**Toxoplasma gondii TGGT1_282055, protein phosphatase PP2C-hn**

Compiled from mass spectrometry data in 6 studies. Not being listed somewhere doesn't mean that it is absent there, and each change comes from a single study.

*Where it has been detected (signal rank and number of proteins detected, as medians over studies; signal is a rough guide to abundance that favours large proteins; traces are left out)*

- tachyzoites — #420 of 4400 (3 studies, 380 to 1000)
- cultured cells — #530 of 2600 (1 study)

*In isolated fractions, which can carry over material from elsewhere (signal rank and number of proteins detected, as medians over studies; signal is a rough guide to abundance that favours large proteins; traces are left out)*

- tachyzoites, cytoskeleton — #180 of 980 (1 study)

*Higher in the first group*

- cultured human cells | Toxoplasma gondii infection vs uninfected | quantified only in infected (n=6)